**terB Tellurite resistance protein, Yersinia pestis [A0A2U2H194]**

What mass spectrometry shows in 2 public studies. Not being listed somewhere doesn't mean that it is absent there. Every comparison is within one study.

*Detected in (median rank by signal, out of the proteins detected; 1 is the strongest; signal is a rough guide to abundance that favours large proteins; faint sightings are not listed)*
  cultured cells [#380 of 1600 (1 study)]
  flea proventriculus (Yersinia pestis with Xenopsylla cheopis) [#640 of 1300 (1 study)]

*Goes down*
  Yersinia pestis KIM10+ grown in LB broth at 21 °C to mid-exponential phase | hdfR deletion vs wild type, grown at 21 °C | 1.8-fold (n=5)